Mus musculus Abcc12 ATP-binding cassette sub-family C member 12

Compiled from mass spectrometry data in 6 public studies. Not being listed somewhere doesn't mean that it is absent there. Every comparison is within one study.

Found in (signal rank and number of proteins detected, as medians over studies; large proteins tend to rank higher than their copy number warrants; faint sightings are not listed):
sperm; #1400 of 4200 (3 studies, 1300 to 2400)
cortical GFP-negative cells; #1800 of 4700 (1 study)
testis; #4800 of 8400 (1 study)
round spermatids; #4400 of 7000 (1 study)

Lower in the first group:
sorted male germ cells from mouse testis | zygotene vs leptotene spermatocytes | quantified only in Leptotene (n=3)

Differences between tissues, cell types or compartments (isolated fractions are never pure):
Mus musculus | GFP-positive interneurons vs GFP-negative cells, both sham | 3.6-fold lower (n=6)